FAH (Fumarylacetoacetase) in Equus caballus

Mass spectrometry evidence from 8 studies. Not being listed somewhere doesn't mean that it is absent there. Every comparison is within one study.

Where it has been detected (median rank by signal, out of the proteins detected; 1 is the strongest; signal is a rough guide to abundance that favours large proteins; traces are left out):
• articular cartilage | #450 of 3000 (1 study)
• right atrium | #510 of 3900 (2 studies, 460 to 570)
• right ventricle | #730 of 4600 (1 study)
• left atrium | #640 of 3100 (3 studies, 400 to 740)
• common digital extensor tendon | #860 of 3800 (1 study)
• left ventricle | #920 of 3600 (2 studies, 780 to 1100)
• deep digital flexor tendon | #1100 of 3900 (1 study)
• yolk sac fluid | #430 of 660 (1 study)
• superficial digital flexor tendon | #1200 of 4600 (1 study)
• myofibroblasts | #1300 of 3200 (1 study)
• endometrium | #1400 of 2000 (1 study)

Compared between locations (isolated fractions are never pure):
• superficial digital flexor tendon vs common digital extensor tendon [Equus caballus]: 1.5x lower (n=19)